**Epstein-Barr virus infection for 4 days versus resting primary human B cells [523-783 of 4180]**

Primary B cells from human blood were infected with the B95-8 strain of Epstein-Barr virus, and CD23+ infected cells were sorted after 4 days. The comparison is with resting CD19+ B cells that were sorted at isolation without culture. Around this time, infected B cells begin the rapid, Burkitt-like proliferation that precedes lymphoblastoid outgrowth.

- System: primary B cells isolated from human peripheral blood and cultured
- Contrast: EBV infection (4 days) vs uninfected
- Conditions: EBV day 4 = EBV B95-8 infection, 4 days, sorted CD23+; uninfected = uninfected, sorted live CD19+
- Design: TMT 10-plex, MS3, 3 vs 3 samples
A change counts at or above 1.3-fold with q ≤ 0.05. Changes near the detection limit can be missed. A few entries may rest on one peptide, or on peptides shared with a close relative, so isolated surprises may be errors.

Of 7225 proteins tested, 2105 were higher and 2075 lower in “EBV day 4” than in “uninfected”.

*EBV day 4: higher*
DNA helicase MCM8 (MCM8) [Q9UJA3]: 4.6×, 3/3 agree; Retinoblastoma-like protein 1 (RBL1) [P28749]: 4.6×, 3/3 agree; Interferon-induced protein with tetratricopeptide repeats 2 (IFIT2) [P09913]: 4.6×, 3/3 agree; BH3-interacting domain death agonist (BID) [P55957]: 4.6×, 3/3 agree; Monocarboxylate transporter 1 (SLC16A1) [P53985]: 4.6×, 3/3 agree; Histone-lysine N-methyltransferase NSD2 (NSD2) [O96028]: 4.5×, 3/3 agree; Probable E3 ubiquitin-protein ligase HERC6 (HERC6) [Q8IVU3]: 4.5×, 2/2 agree; Fatty acid-binding protein 5 (FABP5) [Q01469]: 4.5×, 3/3 agree; Neutral amino acid transporter A (SLC1A4) [P43007]: 4.5×, 3/3 agree; Tetraspanin-4 (TSPAN4) [O14817]: 4.5×, 2/2 agree; RasGAP-activating-like protein 1 (RASAL1) [O95294]: 4.5×, 3/3 agree; Dynein light chain Tctex-type 1 (DYNLT1) [P63172]: 4.5×, 2/2 agree; Protein DBF4 homolog A (DBF4) [Q9UBU7]: 4.5×, 2/2 agree; Metal cation symporter ZIP14 (SLC39A14) [Q15043]: 4.4×, 2/2 agree; La-related protein 4 (LARP4) [Q71RC2]: 4.4×, 3/3 agree.
Methylcytosine dioxygenase TET2 (TET2) [Q6N021]: 4.4×, 3/3 agree; N-acetyllactosaminide beta-1,3-N-acetylglucosaminyltransferase 2 (B3GNT2) [Q9NY97]: 4.4×, 2/2 agree; Mitogen-activated protein kinase kinase kinase 20 (MAP3K20) [Q9NYL2]: 4.4×, 3/3 agree; Structure-specific endonuclease subunit EME1 (EME1) [Q96AY2]: 4.4×, 3/3 agree; Acyl-coenzyme A synthetase ACSM3, mitochondrial (ACSM3) [Q53FZ2]: 4.4×, 3/3 agree; Dual specificity protein phosphatase 5 (DUSP5) [Q16690]: 4.4×, 3/3 agree; Thyroid receptor-interacting protein 6 (TRIP6) [Q15654]: 4.4×, 3/3 agree; Uridine-cytidine kinase 2 (UCK2) [Q9BZX2]: 4.4×, 3/3 agree; Rho guanine nucleotide exchange factor 39 (ARHGEF39) [Q8N4T4]: 4.3×, 3/3 agree; Protein regulator of cytokinesis 1 (PRC1) [O43663]: 4.3×, 3/3 agree; Squalene synthase (FDFT1) [P37268]: 4.3×, 3/3 agree; Proliferating cell nuclear antigen (PCNA) [P12004]: 4.3×, 3/3 agree; Maternal embryonic leucine zipper kinase (MELK) [Q14680]: 4.3×, 3/3 agree; Proteasome assembly chaperone 2 (PSMG2) [Q969U7]: 4.3×, 3/3 agree; Peptidyl-prolyl cis-trans isomerase FKBP11 (FKBP11) [Q9NYL4]: 4.2×, 3/3 agree.
Protein misato homolog 1 (MSTO1) [Q9BUK6]: 4.2×, 3/3 agree; Mitochondrial import inner membrane translocase subunit Tim17-A (TIMM17A) [Q99595]: 4.2×, 3/3 agree; Creatine kinase B-type (CKB) [P12277]: 4.2×, 2/2 agree; All-trans-retinol 13,14-reductase (RETSAT) [Q6NUM9]: 4.2×, 3/3 agree; Prolyl 4-hydroxylase subunit alpha-1 (P4HA1) [P13674]: 4.2×, 3/3 agree; Large neutral amino acids transporter small subunit 1 (SLC7A5) [Q01650]: 4.2×, 3/3 agree; Monofunctional C1-tetrahydrofolate synthase, mitochondrial (MTHFD1L) [Q6UB35]: 4.2×, 3/3 agree; Cyclin-dependent kinase 6 (CDK6) [Q00534]: 4.2×, 2/2 agree; Phosphoserine aminotransferase (PSAT1) [Q9Y617]: 4.2×, 3/3 agree; Dual specificity protein phosphatase 7 (DUSP7) [Q16829]: 4.2×, 2/2 agree; Flap endonuclease GEN homolog 1 (GEN1) [Q17RS7]: 4.2×, 3/3 agree; Procollagen-lysine,2-oxoglutarate 5-dioxygenase 1 (PLOD1) [Q02809]: 4.1×, 3/3 agree; Clustered mitochondria protein homolog (CLUH) [O75153]: 4.1×, 3/3 agree; XIAP-associated factor 1 (XAF1) [Q6GPH4]: 4.1×, 3/3 agree; Protein Mis18-alpha (MIS18A) [Q9NYP9]: 4.1×, 3/3 agree.
Tumor necrosis factor receptor superfamily member 8 (TNFRSF8) [P28908]: 4.1×, 3/3 agree; CTP synthase 1 (CTPS1) [P17812]: 4.1×, 3/3 agree; Origin recognition complex subunit 1 (ORC1) [Q13415]: 4.1×, 3/3 agree; BCL2/adenovirus E1B 19 kDa protein-interacting protein 3 (BNIP3) [Q12983]: 4.1×, 2/2 agree; Histone-lysine N-methyltransferase SUV39H2 (SUV39H2) [Q9H5I1]: 4.1×, 3/3 agree; Serine protease FAM111A (FAM111A) [Q96PZ2]: 4.1×, 3/3 agree; tRNA N(3)-cytidine methyltransferase METTL2B (METTL2B) [Q6P1Q9]: 4×, 3/3 agree; Transcription termination factor 3, mitochondrial (MTERF3) [Q96E29]: 4×, 3/3 agree; DBH-like monooxygenase protein 1 (MOXD1) [Q6UVY6]: 4×, 3/3 agree; DNA replication licensing factor MCM5 (MCM5) [P33992]: 4×, 3/3 agree; Testis-expressed protein 30 (TEX30) [Q5JUR7]: 4×, 2/2 agree; MARCKS-related protein (MARCKSL1) [P49006]: 4×, 3/3 agree; CD151 antigen (CD151) [P48509]: 4×, 3/3 agree; Deoxyhypusine hydroxylase (DOHH) [Q9BU89]: 4×, 2/2 agree; DNA topoisomerase 2-binding protein 1 (TOPBP1) [Q92547]: 4×, 3/3 agree.
Meiotic recombination protein REC8 homolog (REC8) [O95072]: 3.9×, 3/3 agree; Methionine synthase reductase (MTRR) [Q9UBK8]: 3.9×, 3/3 agree; E3 ubiquitin-protein ligase RAD18 (RAD18) [Q9NS91]: 3.9×, 3/3 agree; G protein-regulated inducer of neurite outgrowth 1 (GPRIN1) [Q7Z2K8]: 3.9×, 3/3 agree; E3 ubiquitin-protein ligase RNF181 (RNF181) [Q9P0P0]: 3.9×, 3/3 agree; Oxidized purine nucleoside triphosphate hydrolase (NUDT1) [P36639]: 3.9×, 3/3 agree; Interferon-induced, double-stranded RNA-activated protein kinase (EIF2AK2) [P19525]: 3.9×, 3/3 agree; Single-stranded DNA-binding protein 4 (SSBP4) [Q9BWG4]: 3.9×, 3/3 agree; Podocalyxin (PODXL) [O00592]: 3.9×, 2/2 agree; Transcription factor HES-1 (HES1) [Q14469]: 3.8×, 2/2 agree; Golgi integral membrane protein 4 (GOLIM4) [F8W785]: 3.8×, 3/3 agree; Class A basic helix-loop-helix protein 15 (BHLHA15) [Q7RTS1]: 3.8×, 2/2 agree; Syntaxin-binding protein 4 (STXBP4) [Q6ZWJ1]: 3.8×, 3/3 agree; Serine/threonine-protein phosphatase 6 regulatory ankyrin repeat subunit C (ANKRD52) [Q8NB46]: 3.8×, 3/3 agree; OTU domain-containing protein 7B (OTUD7B) [Q6GQQ9]: 3.8×, 3/3 agree.
NAD(P)H dehydrogenase [quinone] 1 (NQO1) [P15559]: 3.8×, 3/3 agree; Semaphorin-4A (SEMA4A) [Q9H3S1]: 3.8×, 3/3 agree; Apoptosis regulatory protein Siva (SIVA1) [O15304]: 3.8×, 3/3 agree; dTDP-D-glucose 4,6-dehydratase (TGDS) [O95455]: 3.8×, 3/3 agree; Acetyl-CoA carboxylase 1 (ACACA) [Q13085]: 3.8×, 3/3 agree; DNA polymerase delta subunit 2 (POLD2) [P49005]: 3.8×, 3/3 agree; Lysine-rich nucleolar protein 1 (KNOP1) [Q1ED39]: 3.8×, 3/3 agree; Chloride intracellular channel protein 2 (CLIC2) [O15247]: 3.8×, 3/3 agree; Microsomal glutathione S-transferase 2 (MGST2) [Q99735]: 3.7×, 2/2 agree; Transcription factor Dp-1 (TFDP1) [Q14186]: 3.7×, 3/3 agree; DNA helicase B (HELB) [Q8NG08]: 3.7×, 3/3 agree; Inositol monophosphatase 2 (IMPA2) [O14732]: 3.7×, 3/3 agree; tRNA N(3)-cytidine methyltransferase METTL2A (METTL2A) [Q96IZ6]: 3.7×, 3/3 agree; Importin subunit alpha-1 (KPNA2) [P52292]: 3.7×, 3/3 agree; RCC1 and BTB domain-containing protein 2 (RCBTB2) [O95199]: 3.7×, 3/3 agree.
Glycine dehydrogenase (decarboxylating), mitochondrial (GLDC) [P23378]: 3.7×, 3/3 agree; Threonylcarbamoyl-AMP synthase (YRDC) [Q86U90]: 3.7×, 2/2 agree; Centromere protein H (CENPH) [Q9H3R5]: 3.7×, 3/3 agree; DNA ligase 1 (LIG1) [P18858]: 3.6×, 3/3 agree; DnaJ homolog subfamily C member 15 (DNAJC15) [Q9Y5T4]: 3.6×, 3/3 agree; SRSF protein kinase 1 (SRPK1) [Q96SB4]: 3.6×, 3/3 agree; Mitochondrial import receptor subunit TOM7 homolog (TOMM7) [Q9P0U1]: 3.6×, 3/3 agree; Apolipoprotein B receptor (APOBR) [Q0VD83]: 3.6×, 3/3 agree; Mis18-binding protein 1 (MIS18BP1) [Q6P0N0]: 3.6×, 3/3 agree; Centromere protein L (CENPL) [Q8N0S6]: 3.6×, 3/3 agree; Ubiquitin-conjugating enzyme E2 T (UBE2T) [Q9NPD8]: 3.6×, 2/2 agree; CUE domain-containing protein 2 (CUEDC2) [Q9H467]: 3.5×, 3/3 agree; GTPase Era, mitochondrial (ERAL1) [O75616]: 3.5×, 3/3 agree; Dehydrodolichyl diphosphate synthase complex subunit NUS1 (NUS1) [Q96E22]: 3.5×, 3/3 agree; Mitotic spindle assembly checkpoint protein MAD2A (MAD2L1) [Q13257]: 3.5×, 3/3 agree.
A-kinase anchor protein 12 (AKAP12) [Q02952]: 3.5×, 3/3 agree; Carboxymethylenebutenolidase homolog (CMBL) [Q96DG6]: 3.5×, 3/3 agree; Dedicator of cytokinesis protein 6 (DOCK6) [Q96HP0]: 3.5×, 3/3 agree; Transcription cofactor vestigial-like protein 4 (VGLL4) [Q14135]: 3.5×, 3/3 agree; Transcription termination factor 2 (TTF2) [Q9UNY4]: 3.5×, 3/3 agree; Peroxisomal 2,4-dienoyl-CoA reductase [(3E)-enoyl-CoA-producing] (DECR2) [Q9NUI1]: 3.5×, 3/3 agree; Proline and serine-rich protein 2 (PROSER2) [Q86WR7]: 3.5×, 2/2 agree; NCK-interacting protein with SH3 domain (NCKIPSD) [Q9NZQ3]: 3.5×, 2/2 agree; Interleukin-27 subunit beta (EBI3) [Q14213]: 3.5×, 2/2 agree; Fatty acid-binding protein, heart (FABP3) [P05413]: 3.5×, 2/2 agree; Metal cation symporter ZIP8 (SLC39A8) [Q9C0K1]: 3.5×, 2/2 agree; E3 ubiquitin-protein ligase SH3RF1 (SH3RF1) [Q7Z6J0]: 3.5×, 2/2 agree; Cyclin-dependent kinase 4 (CDK4) [P11802]: 3.5×, 3/3 agree; Apolipoprotein L2 (APOL2) [Q9BQE5]: 3.5×, 3/3 agree; Melanotransferrin (MELTF) [P08582]: 3.4×, 3/3 agree.
T-cell surface glycoprotein CD4 (CD4) [P01730]: 3.4×, 2/2 agree; Erythroid differentiation-related factor 1 (EDRF1) [Q3B7T1]: 3.4×, 3/3 agree; Tonsoku-like protein (TONSL) [Q96HA7]: 3.4×, 3/3 agree; Mitochondrial ribonuclease P catalytic subunit (PRORP) [O15091]: 3.4×, 3/3 agree; Nuclear protein AMMECR1 (AMMECR1) [Q9Y4X0]: 3.4×, 3/3 agree; Ubiquinol-cytochrome c reductase complex assembly factor 6 (UQCC6) [Q69YU5]: 3.4×, 2/2 agree; Xyloside xylosyltransferase 1 (XXYLT1) [Q8NBI6]: 3.4×, 3/3 agree; Protein ZNRD2 (ZNRD2) [O60232]: 3.4×, 3/3 agree; NOP protein chaperone 1 (NOPCHAP1) [Q8N5I9]: 3.4×, 3/3 agree; Partitioning defective 3 homolog (PARD3) [Q8TEW0]: 3.4×, 2/2 agree; G patch domain-containing protein 4 (GPATCH4) [Q5T3I0]: 3.4×, 3/3 agree.

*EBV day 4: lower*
Immunoglobulin heavy constant delta (IGHD) [P01880]: 2.8×, 3/3 agree; Zinc finger and BTB domain-containing protein 14 (ZBTB14) [O43829]: 2.8×, 3/3 agree; Calpastatin (CAST) [P20810]: 2.8×, 3/3 agree; Complement C4-A (C4A) [P0C0L4]: 2.8×, 2/2 agree; Delta-aminolevulinic acid dehydratase (ALAD) [P13716]: 2.8×, 3/3 agree; Mitogen-activated protein kinase 13 (MAPK13) [O15264]: 2.8×, 3/3 agree; Aspartyl/asparaginyl beta-hydroxylase (ASPH) [Q12797]: 2.8×, 3/3 agree; Lymphocyte-specific protein 1 (LSP1) [P33241]: 2.8×, 3/3 agree; Voltage-gated hydrogen channel 1 (HVCN1) [Q96D96]: 2.8×, 3/3 agree; Heme-binding protein 2 (HEBP2) [Q9Y5Z4]: 2.8×, 3/3 agree; Uridine diphosphate glucose pyrophosphatase NUDT14 (NUDT14) [O95848]: 2.8×, 2/2 agree; Acylphosphatase-2 (ACYP2) [P14621]: 2.8×, 3/3 agree; Tetraspanin-31 (TSPAN31) [Q12999]: 2.8×, 3/3 agree; Zinc finger protein 268 (ZNF268) [Q14587]: 2.8×, 3/3 agree; Axin interactor, dorsalization-associated protein (AIDA) [Q96BJ3]: 2.8×, 3/3 agree; Chromobox protein homolog 1 (CBX1) [P83916]: 2.8×, 2/2 agree; D-glutamate cyclase, mitochondrial (DGLUCY) [Q7Z3D6]: 2.8×, 3/3 agree; Pleckstrin homology domain-containing family M member 3 (PLEKHM3) [Q6ZWE6]: 2.8×, 2/2 agree; Mitochondrial outer membrane protein SLC25A46 (SLC25A46) [Q96AG3]: 2.8×, 3/3 agree; Cytokine receptor-like factor 3 (CRLF3) [Q8IUI8]: 2.8×, 3/3 agree; ADP-dependent glucokinase (ADPGK) [Q9BRR6]: 2.8×, 3/3 agree; Rho GDP-dissociation inhibitor 2 (ARHGDIB) [P52566]: 2.8×, 3/3 agree.
GRB2-related adapter protein (GRAP) [Q13588]: 2.8×, 3/3 agree; Major prion protein (PRNP) [P04156]: 2.8×, 3/3 agree; Kynurenine 3-monooxygenase (KMO) [O15229]: 2.8×, 3/3 agree; AF4/FMR2 family member 4 (AFF4) [Q9UHB7]: 2.8×, 3/3 agree; ADP-ribosylation factor-like protein 8A (ARL8A) [Q96BM9]: 2.8×, 3/3 agree; Unconventional myosin-If (MYO1F) [O00160]: 2.8×, 3/3 agree; DCC-interacting protein 13-alpha (APPL1) [Q9UKG1]: 2.8×, 3/3 agree; SNF-related serine/threonine-protein kinase (SNRK) [Q9NRH2]: 2.8×, 3/3 agree; Copper chaperone for superoxide dismutase (CCS) [O14618]: 2.8×, 3/3 agree; Oxysterol-binding protein-related protein 2 (OSBPL2) [Q9H1P3]: 2.8×, 3/3 agree; Sentrin-specific protease 7 (SENP7) [Q9BQF6]: 2.8×, 3/3 agree; Inositol-trisphosphate 3-kinase B (ITPKB) [P27987]: 2.8×, 3/3 agree; Protein Niban 3 (NIBAN3) [Q86XR2]: 2.8×, 3/3 agree; Ras-related protein Rab-1B (RAB1B) [Q9H0U4]: 2.8×, 3/3 agree; High mobility group protein B1 (HMGB1) [P09429]: 2.8×, 3/3 agree; Histone acetyltransferase KAT5 (KAT5) [Q92993]: 2.8×, 2/2 agree; Serine beta-lactamase-like protein LACTB, mitochondrial (LACTB) [P83111]: 2.8×, 3/3 agree; Pyrroline-5-carboxylate reductase 3 (PYCR3) [Q53H96]: 2.7×, 3/3 agree; Secernin-2 (SCRN2) [Q96FV2]: 2.7×, 3/3 agree; Pleckstrin homology domain-containing family O member 1 (PLEKHO1) [Q53GL0]: 2.7×, 3/3 agree; Transcription factor Sp2 (SP2) [Q02086]: 2.7×, 3/3 agree; Coagulation factor IX (F9) [P00740]: 2.7×, 2/2 agree.
Protein NipSnap homolog 1 (NIPSNAP1) [Q9BPW8]: 2.7×, 3/3 agree; Calcium-independent phospholipase A2-gamma (PNPLA8) [Q9NP80]: 2.7×, 3/3 agree; CDGSH iron-sulfur domain-containing protein 1 (CISD1) [Q9NZ45]: 2.7×, 3/3 agree; B-cell receptor CD22 (CD22) [P20273]: 2.7×, 3/3 agree; Tubulin beta-4A chain (TUBB4A) [P04350]: 2.7×, 3/3 agree; Centrosomal protein POC5 (POC5) [Q8NA72]: 2.7×, 3/3 agree; Myotubularin-related protein 10 (MTMR10) [Q9NXD2]: 2.7×, 3/3 agree; T-lymphocyte surface antigen Ly-9 (LY9) [Q9HBG7]: 2.7×, 3/3 agree; Neutral alpha-glucosidase C (GANC) [Q8TET4]: 2.7×, 3/3 agree; Transcription factor Sp3 (SP3) [Q02447]: 2.7×, 3/3 agree; Fucose-1-phosphate guanylyltransferase (FPGT) [O14772]: 2.7×, 2/2 agree; Inactive hydroxysteroid dehydrogenase-like protein 1 (HSDL1) [Q3SXM5]: 2.7×, 3/3 agree; Core histone macro-H2A.1 (MACROH2A1) [O75367]: 2.7×, 3/3 agree; EH domain-containing protein 3 (EHD3) [Q9NZN3]: 2.7×, 3/3 agree; Brain acid soluble protein 1 (BASP1) [P80723]: 2.7×, 3/3 agree; Guanine nucleotide-binding protein G(I)/G(S)/G(O) subunit gamma-7 (GNG7) [O60262]: 2.7×, 3/3 agree; CXXC-type zinc finger protein 5 (CXXC5) [Q7LFL8]: 2.7×, 3/3 agree; FYVE, RhoGEF and PH domain-containing protein 3 (FGD3) [Q5JSP0]: 2.7×, 3/3 agree; Atypical kinase COQ8A, mitochondrial (COQ8A) [Q8NI60]: 2.7×, 3/3 agree; NF-kappa-B inhibitor alpha (NFKBIA) [P25963]: 2.7×, 2/2 agree; Protein PAXX (PAXX) [Q9BUH6]: 2.7×, 3/3 agree; Echinoderm microtubule-associated protein-like 2 (EML2) [O95834]: 2.7×, 3/3 agree.
Rho family-interacting cell polarization regulator 1 (RIPOR1) [Q6ZS17]: 2.7×, 3/3 agree; FAD-linked sulfhydryl oxidase ALR (GFER) [P55789]: 2.7×, 3/3 agree; Regulator of nonsense transcripts 3A (UPF3A) [Q9H1J1]: 2.7×, 3/3 agree; Syntaxin-7 (STX7) [O15400]: 2.7×, 3/3 agree; Pleckstrin homology domain-containing family F member 2 (PLEKHF2) [Q9H8W4]: 2.7×, 3/3 agree; Glyoxalase domain-containing protein 4 (GLOD4) [Q9HC38]: 2.7×, 3/3 agree; Protein argonaute-1 (AGO1) [Q9UL18]: 2.7×, 3/3 agree; Apoptosis regulator Bcl-2 (BCL2) [P10415]: 2.7×, 3/3 agree; Tumor protein p53-inducible protein 11 (TP53I11) [O14683]: 2.7×, 2/2 agree; Nicotinamide/nicotinic acid mononucleotide adenylyltransferase 1 (NMNAT1) [Q9HAN9]: 2.7×, 3/3 agree; Annexin A4 (ANXA4) [P09525]: 2.7×, 3/3 agree; Protein FAM98C (FAM98C) [Q17RN3]: 2.7×, 3/3 agree; Zinc finger protein 768 (ZNF768) [Q9H5H4]: 2.7×, 3/3 agree; Non-histone chromosomal protein HMG-17 (HMGN2) [P05204]: 2.6×, 3/3 agree; Malonate--CoA ligase ACSF3, mitochondrial (ACSF3) [Q4G176]: 2.6×, 3/3 agree; Rho GTPase-activating protein 27 (ARHGAP27) [Q6ZUM4]: 2.6×, 2/2 agree; Guanine nucleotide-binding protein G(i) subunit alpha-2 (GNAI2) [P04899]: 2.6×, 3/3 agree; Phospholipid hydroperoxide glutathione peroxidase GPX4 (GPX4) [P36969]: 2.6×, 3/3 agree; Cyclin-dependent kinase 14 (CDK14) [O94921]: 2.6×, 3/3 agree; Synaptopodin (SYNPO) [Q8N3V7]: 2.6×, 3/3 agree; Breast cancer metastasis-suppressor 1 (BRMS1) [Q9HCU9]: 2.6×, 3/3 agree; Adenosine kinase (ADK) [P55263]: 2.6×, 3/3 agree.
Protein NipSnap homolog 2 (NIPSNAP2) [O75323]: 2.6×, 3/3 agree; Thymocyte nuclear protein 1 (THYN1) [Q9P016]: 2.6×, 3/3 agree; SUMO-conjugating enzyme UBC9 (UBE2I) [P63279]: 2.6×, 3/3 agree; Apoptosis-associated speck-like protein containing a CARD (PYCARD) [Q9ULZ3]: 2.6×, 2/2 agree; E3 ubiquitin-protein ligase HACE1 (HACE1) [Q8IYU2]: 2.6×, 3/3 agree; Ankyrin repeat domain-containing protein 12 (ANKRD12) [Q6UB98]: 2.6×, 3/3 agree; Pre-B-cell leukemia transcription factor-interacting protein 1 (PBXIP1) [Q96AQ6]: 2.6×, 3/3 agree; ATP-dependent (S)-NAD(P)H-hydrate dehydratase (NAXD) [Q8IW45]: 2.6×, 3/3 agree; Transmembrane protein 43 (TMEM43) [Q9BTV4]: 2.6×, 3/3 agree; PR domain zinc finger protein 2 (PRDM2) [Q13029]: 2.6×, 3/3 agree; Ubiquitin-like domain-containing CTD phosphatase 1 (UBLCP1) [Q8WVY7]: 2.6×, 3/3 agree; Rho GTPase-activating protein 4 (ARHGAP4) [P98171]: 2.6×, 3/3 agree; Copper homeostasis protein cutC homolog (CUTC) [Q9NTM9]: 2.6×, 3/3 agree; Ester hydrolase C11orf54 (C11orf54) [Q9H0W9]: 2.6×, 2/2 agree; E3 ubiquitin-protein ligase Jade-2 (JADE2) [Q9NQC1]: 2.5×, 3/3 agree; Rho GTPase-activating protein 45 (ARHGAP45) [Q92619]: 2.5×, 3/3 agree; Aconitate hydratase, mitochondrial (ACO2) [Q99798]: 2.5×, 3/3 agree; Zinc finger protein 865 (ZNF865) [P0CJ78]: 2.5×, 3/3 agree; Serpin B8 (SERPINB8) [P50452]: 2.5×, 3/3 agree; F-box/LRR-repeat protein 20 (FBXL20) [Q96IG2]: 2.5×, 3/3 agree; Dihydropyrimidinase-related protein 2 (DPYSL2) [Q16555]: 2.5×, 3/3 agree; Cohesin subunit SA-1 (STAG1) [Q8WVM7]: 2.5×, 3/3 agree.
Protein FAM53B (FAM53B) [Q14153]: 2.5×, 3/3 agree; Ras-associated and pleckstrin homology domains-containing protein 1 (RAPH1) [Q70E73]: 2.5×, 3/3 agree; Abl interactor 2 (ABI2) [Q9NYB9]: 2.5×, 3/3 agree; H(+)/Cl(-) exchange transporter 7 (CLCN7) [P51798]: 2.5×, 3/3 agree; Protein NipSnap homolog 3B (NIPSNAP3B) [Q9BS92]: 2.5×, 3/3 agree; N-sulphoglucosamine sulphohydrolase (SGSH) [P51688]: 2.5×, 3/3 agree; NADH dehydrogenase [ubiquinone] 1 beta subcomplex subunit 2, mitochondrial (NDUFB2) [O95178]: 2.5×, 2/2 agree; Ras-related protein Rab-4B (RAB4B) [P61018]: 2.5×, 3/3 agree; Propionyl-CoA carboxylase alpha chain, mitochondrial (PCCA) [P05165]: 2.5×, 3/3 agree; Diacylglycerol kinase alpha (DGKA) [P23743]: 2.5×, 3/3 agree; Glucocorticoid receptor (NR3C1) [P04150]: 2.5×, 3/3 agree; E3 ubiquitin-protein ligase UHRF2 (UHRF2) [Q96PU4]: 2.5×, 3/3 agree; Alpha-aminoadipic semialdehyde synthase, mitochondrial (AASS) [Q9UDR5]: 2.5×, 3/3 agree; Glucosamine-6-phosphate deaminase 2 (GNPDA2) [Q8TDQ7]: 2.5×, 3/3 agree; Putative protein-lysine deacylase ABHD14B (ABHD14B) [Q96IU4]: 2.5×, 3/3 agree; DNA repair nuclease/redox regulator APEX1 (APEX1) [P27695]: 2.5×, 3/3 agree; Coiled-coil domain-containing protein 127 (CCDC127) [Q96BQ5]: 2.5×, 3/3 agree; GRB2-associated-binding protein 2 (GAB2) [Q9UQC2]: 2.5×, 3/3 agree; E3 SUMO-protein ligase NSE2 (NSMCE2) [Q96MF7]: 2.5×, 3/3 agree; Fibronectin (FN1) [P02751]: 2.5×, 3/3 agree.